Title: Homo sapiens E3 ubiquitin-protein ligase TRIM56 (TRIM56) [Q9BRZ2] (entries 1 to 273 of 546)

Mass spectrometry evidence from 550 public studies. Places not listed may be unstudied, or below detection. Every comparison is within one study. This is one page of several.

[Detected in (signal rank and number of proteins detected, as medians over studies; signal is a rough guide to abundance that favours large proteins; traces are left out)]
umbilical vein endothelial cells  no. 600 of 5900 (3 studies, 440 to 2700)
brain microvascular endothelial cells  no. 680 of 5900 (2 studies, 330 to 1000)
Burkitt lymphoma tumor  no. 740 of 4900 (1 study)
RCC4 cells  no. 1000 of 6300 (1 study)
RC-K8 cells  no. 1200 of 7800 (1 study)
DKFZ-BT66 cells  no. 1000 of 5700 (1 study)
LM2 cells  no. 1200 of 7400 (1 study)
H4 cells  no. 1100 of 5100 (1 study)
1321N1 cells  no. 1700 of 11000 (1 study)
MD55A3 cells  no. 1600 of 7700 (1 study)
DAOY cells  no. 1500 of 7000 (1 study)
MCF7 and T47D cells  no. 1600 of 7400 (1 study)
NCI-H929 cells  no. 1800 of 8500 (1 study)
SK-MEL-28 cells  no. 2000 of 11000 (1 study)
DKFZ-BT40 cells  no. 1700 of 5600 (1 study)
MEL202 R625G-DEG cells  no. 2000 of 7900 (1 study)
cultured cancer cells  no. 2100 of 8300 (1 study)
bone marrow mesenchymal stromal cells  no. 1800 of 5800 (1 study)
CHME3 cells  no. 1500 of 3800 (1 study)
JJN-3 cells  no. 2200 of 8400 (1 study)
tumor pericytes  no. 1800 of 5600 (1 study)
metastatic pancreatic ductal adenocarcinoma tumor  no. 2100 of 7000 (1 study)
H9 embryonic stem cells  no. 1700 of 4600 (1 study)
TIG-3 cells  no. 2100 of 6700 (1 study)
fibroblasts (Homo sapiens with Murine respirovirus)  no. 2200 of 7300 (1 study)
KM12 cells  no. 2100 of 6700 (1 study)
SK-MEL-2 cells  no. 2100 of 6600 (1 study)
LS180 cells  no. 2800 of 11000 (1 study)
CHP-212 cells  no. 1200 of 1900 (1 study)
soleus muscle  no. 2100 of 5800 (1 study)
mesenchymal stem cells  no. 2300 of 6900 (2 studies, 2000 to 2500)
KMS-34 cells  no. 1900 of 4700 (1 study)
OE33 cells  no. 1900 of 4600 (2 studies, 1700 to 2100)
skin tumor  no. 2300 of 6500 (1 study)
NCI-H660 cells  no. 2800 of 9500 (1 study)
lung microvascular endothelial cells  no. 1900 of 4600 (1 study)
retinal pigment epithelium  no. 2400 of 7100 (1 study)
synovial membrane  no. 2400 of 7000 (1 study)
kidney tubules  no. 2000 of 5000 (1 study)
U1 cells (Homo sapiens with Human immunodeficiency virus 1)  no. 2300 of 6400 (1 study)
fibroblasts  no. 2400 of 7000 (4 studies, 1900 to 2900)
hepatic stellate cells  no. 2400 of 6400 (1 study)
T-REx-293 cells  no. 2800 of 8900 (1 study)
cultured breast cell line  no. 2500 of 6900 (1 study)
HFFF-TERT fibroblasts (Homo sapiens with human cytomegalovirus)  no. 2500 of 7300 (1 study)
MCF7-TR cells  no. 1700 of 3100 (1 study)
mesangial cells  no. 2500 of 6800 (1 study)
synovial fibroblasts  no. 2300 of 6000 (1 study)
SCC13 cells  no. 2000 of 4400 (1 study)
hepatocyte spheroids  no. 1700 of 3200 (1 study)
RKO cells  no. 2400 of 5900 (7 studies, 1400 to 2800)
B cells  no. 2100 of 4900 (2 studies, 1700 to 2600)
VCaP cells  no. 2600 of 7100 (1 study)
KBM-7 cells  no. 2700 of 7500 (1 study)
bone marrow mesenchymal stem cells  no. 2300 of 5500 (2 studies, 880 to 3700)
foreskin fibroblasts  no. 2600 of 7200 (1 study)
1BR3-hTERT cells  no. 2700 of 7400 (1 study)
CD34+ hematopoietic stem/progenitor cells  no. 2600 of 7000 (1 study)
SNU-423 cells  no. 2600 of 6600 (1 study)
Panc 10.05 cells  no. 2300 of 5500 (1 study)
THP-1 cells (Homo sapiens with Semliki Forest virus)  no. 2200 of 4900 (1 study)
HPAF-II cells  no. 2200 of 4900 (1 study)
PSN1 cells  no. 3000 of 8900 (1 study)
HFFF-TERT fibroblasts  no. 2600 of 6900 (2 studies, 2400 to 2900)
lung  no. 3200 of 9800 (2 studies, 2700 to 3600)
Hs 578T cells  no. 2400 of 5800 (1 study)
blood platelets  no. 2100 of 4100 (1 study)
Capan-2 cells  no. 2300 of 4900 (1 study)
BT-549 cells  no. 2700 of 7000 (3 studies, 2400 to 3300)
fibroblasts (Homo sapiens with Human betaherpesvirus 5)  no. 2700 of 6900 (1 study)
LS1034 cells  no. 2900 of 7900 (1 study)
AC16 cells (Homo sapiens with Severe acute respiratory syndrome coronavirus 2)  no. 2200 of 4400 (1 study)
kidney tubular epithelial cells  no. 3100 of 9200 (1 study)
A-498 cells  no. 2800 of 7400 (1 study)
HL-60 cells  no. 2400 of 5500 (4 studies, 2400 to 2900)
U-87 MG cells  no. 2900 of 7900 (2 studies, 2700 to 3100)
low-grade serous ovarian carcinoma cell lines  no. 2400 of 5500 (1 study)
Huh7 cells  no. 2800 of 7400 (7 studies, 1300 to 4200)
HFFF-TERT fibroblasts (Homo sapiens with Vaccinia virus)  no. 2700 of 6900 (2 studies, 2400 to 3100)
HEK293 Flp-In cells  no. 3000 of 8400 (1 study)
ARPE-19 cells  no. 2700 of 6600 (2 studies, 2300 to 3000)
valve interstitial cells  no. 2900 of 7600 (1 study)
HCCLM3 cells  no. 2500 of 5800 (1 study)
SK-BR-3 cells  no. 2500 of 5700 (2 studies, 2000 to 3000)
MDA-MB-468 cells  no. 2700 of 6700 (3 studies, 2700 to 3100)
lymphoma cell lines  no. 3200 of 9100 (1 study)
HepAD38 cells  no. 2200 of 4400 (1 study)
SNU-C5 cells (Homo sapiens with Escherichia coli)  no. 3200 of 9100 (1 study)
MOLT-4 cells  no. 2500 of 5600 (2 studies, 1400 to 3500)
OCI-AML3 cells  no. 2400 of 5100 (2 studies, 1800 to 3000)
N/TERT keratinocytes  no. 2300 of 4700 (1 study)
Huh7 cells (Homo sapiens with SARS coronavirus)  no. 2700 of 6500 (1 study)
BJ-5ta cells  no. 2700 of 6400 (1 study)
pancreatic neuroendocrine neoplasm  no. 2800 of 7000 (1 study)
NALM-6 cells  no. 3100 of 8100 (1 study)
Caco-2 cells  no. 2800 of 6800 (3 studies, 1200 to 4300)
UM-UC-3 cells  no. 2400 of 5200 (1 study)
pericytes  no. 2700 of 6500 (1 study)
Hep3B2.1-7 cells  no. 2800 of 6600 (1 study)
A549 cells (Homo sapiens with Influenza A virus)  no. 3200 of 8600 (3 studies, 2900 to 3300)
SEM cells  no. 3100 of 8100 (1 study)
liver sinusoidal endothelial cells  no. 2800 of 6800 (1 study)
MCF-7 cells  no. 2900 of 7200 (13 studies, middle half 2800 to 3500)
gingival fibroblasts (Homo sapiens with Human alphaherpesvirus 1)  no. 2500 of 5200 (1 study)
luminal progenitor cells  no. 2700 of 5800 (1 study)
MDA-MB-231 cells  no. 2800 of 6400 (15 studies, middle half 2400 to 3100)
WPMY-1 cells  no. 1900 of 3100 (1 study)
GAMG cells  no. 2900 of 7000 (2 studies, 2900 to 3000)
EBC-1 cells  no. 2900 of 7100 (1 study)
nasal epithelium ALI culture (Homo sapiens with Severe acute respiratory syndrome coronavirus 2)  no. 2300 of 4300 (1 study)
intestinal organoid monolayers (Homo sapiens with microbial community)  no. 2800 of 6300 (1 study)
MRC-5 cells  no. 2700 of 5900 (1 study)
lentoid bodies  no. 3300 of 8700 (1 study)
hTERT RPE-1 cells  no. 3100 of 7800 (2 studies, 2900 to 3400)
RS4;11 cells  no. 2700 of 5800 (1 study)
SW480 cells  no. 3000 of 7400 (6 studies, 2500 to 4100)
nasal epithelium ALI culture  no. 2300 of 4300 (1 study)
HK-2 cells (Homo sapiens with Severe acute respiratory syndrome coronavirus 2)  no. 2300 of 4300 (1 study)
U937 cells  no. 2700 of 5800 (5 studies, 2600 to 3300)
SNU-C5 cells  no. 3200 of 8000 (1 study)
exocrine pancreas  no. 2900 of 6700 (1 study)
GSC456 glioblastoma stem cells  no. 3000 of 7000 (1 study)
prostate cancer organoids  no. 3000 of 7100 (1 study)
blood neutrophils  no. 2400 of 4500 (2 studies, 1700 to 3100)
Huh7 cells (Homo sapiens with MERS coronavirus)  no. 3000 of 6900 (1 study)
blood  no. 2100 of 3400 (1 study)
SNU-387 cells  no. 2800 of 6300 (2 studies, 2300 to 3300)
MRC-5 cells (Homo sapiens with Simian adenovirus Y25 with Severe acute respiratory syndrome coronavirus 2)  no. 2800 of 5900 (1 study)
low-grade serous ovarian cancer cells  no. 2100 of 3400 (1 study)
NB4 cells  no. 2800 of 6000 (1 study)
monocyte-derived mature dendritic cells (Homo sapiens with Human alphaherpesvirus 2)  no. 2200 of 3800 (1 study)
patient-derived tumoroids  no. 2900 of 6600 (1 study)
SU.86.86 cells  no. 3200 of 7900 (1 study)
92-1 cells  no. 2000 of 2900 (1 study)
H441 cells  no. 3100 of 7600 (3 studies, 1800 to 3200)
H1975 cells  no. 2000 of 3000 (1 study)
KG-1 cells  no. 2800 of 6000 (1 study)
astrocytes  no. 2700 of 5600 (1 study)
pericytes (Homo sapiens with Human immunodeficiency virus 1 with Severe acute respiratory syndrome coronavirus 2)  no. 2900 of 6500 (1 study)
pericytes (Homo sapiens with Severe acute respiratory syndrome coronavirus 2)  no. 3000 of 6500 (1 study)
HUVEC-CS cells  no. 2800 of 5900 (1 study)
DU145 cells  no. 2900 of 6000 (1 study)
cholangiocytes  no. 3200 of 7500 (1 study)
bladder cancer cell lines  no. 2600 of 4900 (1 study)
OECM-1 cells  no. 3000 of 6700 (1 study)
A549 cells (Homo sapiens with Severe acute respiratory syndrome coronavirus 2)  no. 2900 of 6000 (2 studies, 2700 to 3000)
H460 cells  no. 2600 of 4800 (2 studies, 1900 to 3200)
HaCaT cells  no. 3400 of 8400 (3 studies, 3200 to 4000)
liver  no. 2900 of 6000 (3 studies, 660 to 4000)
T24 cells  no. 3300 of 7700 (2 studies, 3000 to 3600)
pancreatic islets  no. 2900 of 5800 (2 studies, 2300 to 3400)
RD cells  no. 3300 of 7700 (2 studies, 2700 to 3900)
HT-1080 cells  no. 3500 of 8500 (2 studies, 3300 to 3700)
LX-2 cells  no. 3200 of 7300 (2 studies, 3000 to 3500)
RPTEC/TERT1 cells  no. 2400 of 4000 (1 study)
JeKo-1 cells  no. 2800 of 5500 (1 study)
tumor  no. 3000 of 6200 (1 study)
HMC3 cells  no. 3400 of 8100 (2 studies, 3300 to 3500)
AsPC-1 cells  no. 2800 of 5300 (2 studies)
UPMD2 cells  no. 2100 of 3200 (1 study)
JSQ-3 cells  no. 2200 of 3300 (1 study)
colorectal cancer organoids  no. 3000 of 6300 (2 studies)
astrocytes (Homo sapiens with Human immunodeficiency virus 1 with Severe acute respiratory syndrome coronavirus 2)  no. 2800 of 5600 (1 study)
NCI-H292 cells  no. 2900 of 6000 (1 study)
SaOS-2 cells  no. 2800 of 5400 (2 studies, 2500 to 3100)
hepatocytes  no. 2600 of 4600 (4 studies, 1900 to 2900)
PANC-1 cells  no. 3200 of 7200 (4 studies, 2700 to 4400)
Jurkat cells  no. 3200 of 7100 (10 studies, middle half 2500 to 3400)
intestinal epithelial cell monolayers  no. 2800 of 5500 (1 study)
SCaBER cells  no. 2800 of 5400 (1 study)
patient-derived glioblastoma cells  no. 2400 of 4100 (1 study)
BT-20 cells  no. 3500 of 8100 (1 study)
glioma stem cells  no. 3600 of 8500 (2 studies, 3100 to 4000)
peripheral blood mononuclear cells  no. 3000 of 6100 (4 studies, 2700 to 4200)
U2OS cells  no. 3200 of 6700 (12 studies, middle half 2800 to 4100)
A375R cells  no. 2900 of 5600 (1 study)
astrocytes (Homo sapiens with Severe acute respiratory syndrome coronavirus 2)  no. 2900 of 5600 (1 study)
PC-3 cells  no. 3300 of 6900 (7 studies, 480 to 4200)
iPSC-derived endothelial cells  no. 3200 of 6700 (1 study)
MDA-MB-231-LM2 cells  no. 2900 of 5600 (1 study)
keratinocytes  no. 2500 of 4000 (2 studies, 2300 to 2700)
SW1990 cells  no. 3300 of 7000 (1 study)
SUM159PT cells  no. 3200 of 6400 (3 studies, 2700 to 4300)
liver spheroids  no. 3000 of 5900 (1 study)
head and neck squamous cell carcinoma tumor  no. 3800 of 9200 (1 study)
mammary xenograft tumor (Homo sapiens with Mus musculus)  no. 3600 of 8100 (1 study)
HT-29 cells  no. 3600 of 8300 (4 studies, 3000 to 4700)
aortic smooth muscle cells  no. 2900 of 5300 (1 study)
ML-2 cells  no. 3000 of 5800 (1 study)
ERα-CALUX cells  no. 2700 of 4700 (1 study)
enteroids  no. 3200 of 6300 (1 study)
MFM223 and MDA-MB-231 cells  no. 3300 of 6900 (1 study)
A549-ACE2 cells (Homo sapiens with Severe acute respiratory syndrome coronavirus 2)  no. 3200 of 6300 (1 study)
SW1463 cells  no. 3700 of 8600 (1 study)
K562 cells  no. 3300 of 6900 (17 studies, middle half 2900 to 3900)
A431 cells  no. 3600 of 8000 (2 studies, 3300 to 3800)
glioblastoma cells  no. 3400 of 7200 (3 studies, 2500 to 3700)
A375 cells  no. 3200 of 6300 (8 studies, middle half 2800 to 4100)
NB1 cells  no. 3700 of 8300 (2 studies, 3400 to 3900)
cancer cell lines  no. 3400 of 6900 (2 studies, 3300 to 3400)
HFFF-TERT fibroblasts (Homo sapiens with Human betaherpesvirus 5)  no. 3400 of 7000 (2 studies, 2600 to 4200)
SW480 and SW620 cells  no. 2400 of 3700 (1 study)
Kasumi-1 cells  no. 2700 of 4500 (1 study)
VL-17A cells  no. 3200 of 6100 (1 study)
A549-ACE2 cells  no. 3200 of 6300 (1 study)
A549 cells (Homo sapiens with Simian adenovirus Y25 with Severe acute respiratory syndrome coronavirus 2)  no. 3200 of 6400 (1 study)
SKOV3-IP1 cells  no. 3200 of 6300 (1 study)
OCI-AML2 cells  no. 3200 of 6100 (1 study)
A549 cells  no. 3500 of 7300 (16 studies, middle half 3200 to 3800)
kidney  no. 3300 of 6400 (1 study)
iPSC-derived astrocytes  no. 3400 of 6900 (3 studies, 2800 to 3700)
naive T cells  no. 3000 of 5400 (1 study)
colon  no. 3100 of 5600 (2 studies)
A549 cells (Homo sapiens with Human adenovirus C serotype 5)  no. 3100 of 5600 (1 study)
T2 cells  no. 2800 of 4700 (1 study)
urothelial cells (Homo sapiens with BK polyomavirus)  no. 3600 of 7500 (1 study)
T47D cells  no. 3100 of 5600 (3 studies, 2700 to 3300)
colorectal tumor  no. 3700 of 8000 (2 studies, 3200 to 4200)
breast tumor  no. 2900 of 4700 (4 studies, 2500 to 3300)
Ramos cells  no. 3100 of 5500 (2 studies)
renal proximal tubular epithelial cells (Homo sapiens with BK polyomavirus)  no. 3600 of 7500 (1 study)
colon organoids  no. 3600 of 7500 (1 study)
renal proximal tubular epithelial cells  no. 3600 of 7500 (1 study)
melanoma  no. 3600 of 7400 (2 studies, 2400 to 4800)
primary hepatocytes  no. 3100 of 5400 (2 studies, 3000 to 3200)
THP-1 cells  no. 3200 of 5900 (10 studies, middle half 2500 to 3700)
NCI-H1568 cells  no. 3500 of 7200 (1 study)
NT2-D1 cells  no. 2900 of 4800 (1 study)
DLD-1 cells  no. 3700 of 7800 (4 studies, 1500 to 4100)
COR-L24 cells  no. 3900 of 8500 (1 study)
HPNE cells  no. 3000 of 4900 (1 study)
urothelial cells  no. 3700 of 7500 (1 study)
SW620 cells  no. 3500 of 6800 (3 studies, 3100 to 4200)
HaCaT cells (Homo sapiens with Human alphaherpesvirus 1)  no. 3200 of 5800 (1 study)
skin-derived mast cells  no. 2700 of 4100 (1 study)
mobilized peripheral blood CD34+ cells  no. 3900 of 8300 (1 study)
AML cells  no. 3300 of 6200 (2 studies, 3300 to 3400)
lung adenocarcinoma cells  no. 3600 of 7100 (2 studies, 2500 to 4700)
UT-7 cells  no. 3300 of 5900 (1 study)
OCI-Ly1 cells  no. 3800 of 7900 (1 study)
Huh7 cells (Homo sapiens with Severe acute respiratory syndrome coronavirus 2)  no. 2800 of 4200 (1 study)
skin fibroblasts  no. 3000 of 5100 (4 studies, 1800 to 3300)
BLM cells  no. 3700 of 7700 (1 study)
articular chondrocytes  no. 3600 of 7200 (1 study)
jejunal mucosa  no. 3400 of 6400 (1 study)
granulosa cells  no. 3200 of 5700 (1 study)
iPSC-derived cardioids  no. 2900 of 4600 (1 study)
fibroblasts (Homo sapiens with human cytomegalovirus)  no. 3500 of 6600 (1 study)
jejunal enterocytes  no. 3400 of 6200 (1 study)
SK-MEL-147 cells  no. 3800 of 8000 (1 study)
MIA PaCa-2 cells  no. 3400 of 6100 (7 studies, 2300 to 4200)
AGS cells  no. 3100 of 5300 (3 studies, 2900 to 3900)
NCI-H2030 cells  no. 3200 of 5600 (2 studies, 2600 to 3800)
ovarian carcinoma  no. 2800 of 4400 (1 study)
Caco-2 cells (Homo sapiens with Severe acute respiratory syndrome coronavirus 2)  no. 3100 of 5100 (4 studies, 2600 to 4100)
midbrain organoids  no. 3400 of 6300 (1 study)
embryonic stem cells  no. 4100 of 9000 (3 studies, 3600 to 5500)
choroid plexus organoids  no. 3400 of 6300 (1 study)
KM12L4a cells  no. 3200 of 5600 (1 study)
kidney cortex  no. 3400 of 6200 (1 study)
MOLM-13 cells  no. 3300 of 5800 (3 studies, 1400 to 4700)
cultured adipocytes  no. 3300 of 6000 (1 study)
PNT1A cells  no. 3200 of 5300 (1 study)
lung tumor  no. 3600 of 6800 (2 studies, 3200 to 4000)
AMO-1 cells  no. 3100 of 5300 (1 study)
NCI-H1975 cells  no. 3900 of 7900 (1 study)
cancer-associated fibroblasts  no. 3600 of 6700 (2 studies, 3000 to 4100)
22Rv1 cells  no. 3500 of 6300 (4 studies, 2400 to 4600)
LNCaP cells  no. 3500 of 6500 (4 studies, 3000 to 4600)
N/TERT-1 keratinocytes  no. 3600 of 6900 (1 study)
KYSE-270 cells  no. 4000 of 8300 (1 study)
dermal fibroblasts  no. 3400 of 5800 (6 studies, 2900 to 4000)
HepG2 cells  no. 3800 of 7400 (14 studies, middle half 3400 to 4500)